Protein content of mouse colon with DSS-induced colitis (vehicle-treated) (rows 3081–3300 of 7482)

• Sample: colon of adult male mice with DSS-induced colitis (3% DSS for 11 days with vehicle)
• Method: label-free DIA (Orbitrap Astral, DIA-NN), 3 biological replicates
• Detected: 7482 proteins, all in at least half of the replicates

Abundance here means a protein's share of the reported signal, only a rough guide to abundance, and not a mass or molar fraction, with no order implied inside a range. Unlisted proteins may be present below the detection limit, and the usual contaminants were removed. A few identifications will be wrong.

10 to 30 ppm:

| gene name | accession |
| --- | --- |
| Abcc3 | B2RX12 |
| Acaca | Q5SWU9 |
| Acsl5 | Q8JZR0 |
| Acsm3 | Q3UNX5 |
| Acss1 | Q99NB1 |
| Aebp1 | Q640N1 |
| Akr1c12 | Q9JLI0 |
| Aldoc | P05063 |
| Amdhd2 | Q8JZV7 |
| Aoc1 | Q8JZQ5 |
| Appl1 | Q8K3H0 |
| Arglu1 | Q3UL36 |
| Arhgap17 | Q3UIA2 |
| Arpp19 | P56212 |
| Atp8b1 | Q148W0 |
| Avl9 | Q80U56 |
| Bcl2l14 | Q9CPT0 |
| Bod1l | E9Q6J5 |
| Bst2 | Q8R2Q8 |
| Btaf1 | E9QAE3 |
| Cab39l | Q9DB16 |
| Calml4 | Q91WQ9 |
| Cask | O70589 |
| Cc2d1b | Q8BRN9 |
| Cdc42bpa | Q3UU96 |
| Cdhr2 | E9Q7P9 |
| Cdhr5 | Q8VHF2 |
| Ces2c | Q91WG0 |
| Cherp | Q8CGZ0 |
| Chmp6 | P0C0A3 |
| Cmpk2 | Q3U5Q7 |
| Cmtr1 | Q9DBC3 |
| Cnot2 | Q8C5L3 |
| Col4a1 | P02463 |
| Copg2 | Q9QXK3 |
| Cox15 | Q8BJ03 |
| Creg1 | O88668 |
| Creld1 | Q91XD7 |
| Cyp2c55 | Q9D816 |
| Dab2 | P98078 |
| Dap3 | Q9ER88 |
| Dcakd | Q8BHC4 |
| Denr | Q9CQJ6 |
| Dis3 | Q9CSH3 |
| Dnajb2 | Q9QYI5 |
| Dnajc9 | Q91WN1 |
| Dtna | Q8CFR5 |
| Dtymk | P97930 |
| Eef1e1 | Q9D1M4 |
| Elmo3 | Q8BYZ7 |
| Enah | Q03173 |
| Epn2 | Q8CHU3 |
| Epn3 | Q91W69 |
| Eps8 | Q08509 |
| Evl | P70429 |
| Exoc6b | A6H5Z3 |
| Exoc7 | O35250 |
| Fadd | Q61160 |
| Fam107b | Q3TGF2 |
| Fam98c | E9PYD1 |
| Fat1 | A0A087WRT4 |
| Filip1l | Q6P6L0 |
| Fmo1 | P50285 |
| Frg1 | P97376 |
| Fryl | F8VQ05 |
| Gfm2 | Q8R2Q4 |
| Gng11 | P61953 |
| Gnpda1 | O88958 |
| Gosr1 | O88630 |
| Gsk3b | E9QAQ5 |
| Gtf2e1 | Q9D0D5 |
| H2-DMb1 | Q31094 |
| Hdhd5 | Q91WM2 |
| Heph | Q9Z0Z4 |
| Hid1 | Q8R1F6 |
| Hmox1 | P14901 |
| Hnrnph3 | D3YWT1 |
| Hook3 | Q8BUK6 |
| Hpse | Q6YGZ1 |
| Hspa12a | Q8K0U4 |
| Htatip2 | Q9Z2G9 |
| Ifi204 | P0DOV2 |
| Ifih1 | Q8R5F7 |
| Ifit2 | Q6GTM0 |
| Ighv1-18 | A0A0A6YXN4 |
| Igkv9-120 | P01639 |
| Ik | Q9Z1M8 |
| Inpp5d | Q9ES52 |
| Itga8 | A2ARA8 |
| Itpr1 | P11881 |
| Kiaa0513 | Q8R0A7 |
| Kif13a | Q9EQW7 |
| Kif2a | P28740 |
| Lemd2 | Q6DVA0 |
| Lig3 | P97386 |
| Lipe | P54310 |
| Ltbp4 | Q8K4G1 |
| Luc7l3 | Q5SUF2 |
| Man2c1 | Q91W89 |
| Map3k20 | Q9ESL4 |
| Mfn2 | Q80U63 |
| Mgat2 | Q921V5 |
| Mical1 | Q8VDP3 |
| Mios | Q8VE19 |
| Mon1b | Q8BMQ8 |
| Mrpl9 | Q99N94 |
| Msh6 | P54276 |
| Msr1 | P30204 |
| Mtrex | Q9CZU3 |
| Myl4 | Q9CZ19 |
| Naip1 | Q9QWK5 |
| Naip2 | Q9QUK4 |
| Ndrg3 | Q9QYF9 |
| Nfkb1 | P25799 |
| Nipsnap2 | Q7TMG8 |
| Nit1 | Q8VDK1 |
| Nt5dc3 | Q3UHB1 |
| Ntan1 | Q64311 |
| Nudt16 | Q6P3D0 |
| Otc | P11725 |
| P01636 | P01636 |
| P3h1 | Q3V1T4 |
| Pank2 | Q7M753 |
| Parp14 | Q2EMV9 |
| Parp3 | Q3ULW8 |
| Pawr | Q925B0 |
| Pbdc1 | Q9D0B6 |
| Pde5a | Q8CG03 |
| Pdxk | Q8K183 |
| Pex14 | Q9R0A0 |
| Pfas | Q5SUR0 |
| Pfdn4 | E9Q6U4 |
| Pi4k2b | Q8CBQ5 |
| Pigt | Q8BXQ2 |
| Pip4k2c | Q91XU3 |
| Pir | Q9D711 |
| Pkp4 | Q68FH0 |
| Plcg2 | Q8CIH5 |
| Plod3 | Q9R0E1 |
| Pnkp | Q9JLV6 |
| Pnpo | Q91XF0 |
| Polr2c | P97760 |
| Ppan | Q91YU8 |
| Ppcs | Q8VDG5 |
| Ppih | A2BGI8 |
| Pqbp1 | Q91VJ5 |
| Prkag2 | Q91WG5 |
| Prkca | Q4VA93 |
| Prom1 | G3X9J8 |
| Prpf4 | Q9DAW6 |
| Prpf6 | Q91YR7 |
| Psen1 | P49769 |
| Pstpip1 | P97814 |
| Ptcd3 | Q14C51 |
| Ptges2 | Q8BWM0 |
| Ptprg | A0A991ELE1 |
| Pycr3 | Q9DCC4 |
| Rab3a | P63011 |
| Rad23a | P54726 |
| Rai14 | Q9EP71 |
| Ranbp10 | Q6VN19 |
| Rbm17 | Q8JZX4 |
| Rbm22 | Q8BHS3 |
| Rbm6 | S4R1W5 |
| Rbpj | P31266 |
| Reps1 | O54916 |
| Rgs10 | Q9CQE5 |
| Ripk1 | Q60855 |
| S100a1 | Q91V77 |
| Sdc4 | O35988 |
| Sin3a | Q60520 |
| Slc13a2 | Q9ES88 |
| Slc25a13 | Q9QXX4 |
| Slc25a22 | Q9D6M3 |
| Slc30a7 | Q9JKN1 |
| Slc44a2 | Q8BY89 |
| Smchd1 | Q6P5D8 |
| Snrpb2 | Q9CQI7 |
| Spag7 | Q7TNE3 |
| Spon1 | Q8VCC9 |
| Sptlc1 | O35704 |
| Src | P05480 |
| Srgap2 | Q91Z67 |
| Srpk1 | O70551 |
| Srrm2 | Q8BTI8 |
| Ssu72 | Q9CY97 |
| Stag1 | Q9D3E6 |
| Stam | P70297 |
| Stard5 | Q9EPQ7 |
| Stau1 | A2A5R8 |
| Stk24 | Q99KH8 |
| Stx5 | Q8K1E0 |
| Sun1 | Q9D666 |
| Szrd1 | Q6NXN1 |
| Tab1 | Q8CF89 |
| Tanc1 | Q0VGY8 |
| Tbce | Q8CIV8 |
| Tbl1xr1 | Q8BHJ5 |
| Tcof1 | O08784 |
| Tial1 | P70318 |
| Tmem131 | O70472 |
| Tmem87a | Q8BXN9 |
| Tmx2 | Q9D710 |
| Tmx4 | Q8C0L0 |
| Tor1b | Q9ER41 |
| Ube2r2 | Q6ZWZ2 |
| Ubr4 | A2AN08 |
| Unc93b1 | Q8VCW4 |
| Usp8 | Q80U87 |
| Vma21 | Q78T54 |
| Vps36 | Q91XD6 |
| Vps50 | Q8CI71 |
| Vti1b | Q91XH6 |
| Wars2 | Q9CYK1 |
| Wdr36 | Q3TA68 |
| Wdr43 | Q6ZQL4 |
| Wwox | Q91WL8 |
| Xrn2 | Q9DBR1 |
| Zbtb8os | Q505B7 |
| Zfyve1 | Q810J8 |